Guanine nucleotide-binding protein G(olf) subunit alpha (GNAL), Homo sapiens [P38405]

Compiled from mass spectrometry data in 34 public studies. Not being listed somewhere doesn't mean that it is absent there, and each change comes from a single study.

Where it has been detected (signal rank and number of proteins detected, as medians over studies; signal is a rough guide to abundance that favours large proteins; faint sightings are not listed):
- anus — no. 59 of 2600 (1 study)
- temporal lobe — no. 94 of 3800 (1 study)
- medulla oblongata — no. 160 of 2900 (1 study)
- parietal cortex — no. 180 of 3700 (1 study)
- occipital cortex — no. 190 of 3800 (1 study)
- adrenal gland — no. 260 of 3600 (1 study)
- appendix — no. 200 of 2000 (1 study)
- prostate — no. 400 of 2500 (1 study)
- chorionic villi — no. 470 of 1500 (1 study)
- endometrium — no. 890 of 4000 (1 study)
- substantia nigra — no. 1200 of 5000 (2 studies, 980 to 1500)
- frontal cortex — no. 1300 of 3700 (3 studies, 89 to 2200)
- MO3.13 cells — no. 920 of 1700 (1 study)
- SiHa cells — no. 860 of 1400 (1 study)
- medulloblastoma — no. 2000 of 7200 (1 study)
- dentate gyrus — no. 2000 of 4900 (1 study)
- urinary bladder — no. 1600 of 3100 (2 studies, 580 to 2700)
- decidua — no. 1300 of 1900 (1 study)
- ACH-3P cells — no. 1600 of 2600 (1 study)
- olfactory bulb — no. 1700 of 2700 (1 study)
- temporal cortex — no. 2600 of 4800 (2 studies, 2300 to 2900)
- endothelial colony forming cells — no. 3500 of 8300 (1 study)
- differentiated neurons — no. 2200 of 3200 (1 study)
- iPSC-derived neurons — no. 3700 of 8200 (2 studies, 3600 to 3900)
- iPSC-derived cortical neurons — no. 2900 of 4600 (1 study)
- cerebral cortex — no. 3300 of 5500 (1 study)
- prefrontal cortex — no. 4200 of 8500 (1 study)
- entorhinal cortex — no. 3300 of 4800 (1 study)
- Ishikawa cells — no. 4200 of 6800 (1 study)
- hippocampal graft (Homo sapiens with Mus musculus) — no. 4400 of 7600 (1 study)
- cortical organoids — no. 4000 of 6100 (1 study)
- ovarian clear cell carcinoma cells — no. 4200 of 6100 (1 study)

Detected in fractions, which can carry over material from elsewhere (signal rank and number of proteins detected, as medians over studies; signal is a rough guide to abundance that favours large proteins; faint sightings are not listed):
- MDA-MB-231 cells, extracellular vesicles — no. 410 of 2000 (1 study)

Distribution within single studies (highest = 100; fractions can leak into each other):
- COG-LL-402h cells 100, P12-ICHIKAWA cells 81, Kasumi-2 cells 81, LC4-1 cells 78, down to PEER cells 30
- stromal vascular fraction 100, adipocytes 37

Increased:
- ancestral SARS-CoV-2 (3 days) vs UV-inactivated ancestral virus [human Calu-3 lung adenocarcinoma cells]: 1.4-fold (n=3)
- alpha variant SARS-CoV-2 (3 days) vs not infected [human Calu-3 lung adenocarcinoma cells]: 1.3-fold (n=3)
- cortical organoids (IDMA medium) vs undifferentiated iPSCs [10-week cortical organoids differentiated from human induced pluripotent stem cells vs human induced pluripotent stem cells (UCLiOO017-A-1 line)]: quantified only in IDMA organoid (n=3)
- 60 days of differentiation vs undifferentiated stem cells [human neocortex-derived neuroepithelial stem cell cultures]: 1.6-fold (n=3)
- 90 days of differentiation vs undifferentiated stem cells [human neocortex-derived neuroepithelial stem cell cultures]: 2-fold (n=3)
- 120 days of differentiation vs undifferentiated stem cells [human neocortex-derived neuroepithelial stem cell cultures]: 2.7-fold (n=2)
- Ngn2-induced neurons (18 days) vs hiPSCs [human hiPSC-derived Ngn2-induced neurons vs human hiPSCs]: 31-fold (n=2)
- day 14 of neuronal induction vs undifferentiated iPSCs [human iPSC-derived cells carrying doxycycline-inducible NGN2, cultured feeder-free]: quantified only in Day 14 neurons (n=3)
- day 3 of neuronal differentiation vs undifferentiated iPSCs [human KOLF2.1J iPSCs differentiated into neurons in culture]: 2.6-fold (n=5)
- day 7 of neuronal differentiation vs undifferentiated iPSCs [human KOLF2.1J iPSCs differentiated into neurons in culture]: 4.1-fold (n=5)
- day 10 of neuronal differentiation vs undifferentiated iPSCs [human KOLF2.1J iPSCs differentiated into neurons in culture]: 2.8-fold (n=5)
- day 14 of neuronal differentiation vs undifferentiated iPSCs [human KOLF2.1J iPSCs differentiated into neurons in culture]: 3.5-fold (n=5)
- day 28 of neuronal differentiation vs undifferentiated iPSCs [human KOLF2.1J iPSCs differentiated into neurons in culture]: 2.4-fold (n=5)

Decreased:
- semantic dementia vs non-demented controls [laser-microdissected grey matter of temporal cortex from human post-mortem brain]: 2.1-fold (n=22)

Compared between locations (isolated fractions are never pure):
- primary adipocytes vs stromal vascular fraction [Homo sapiens]: 2.7-fold lower (n=7)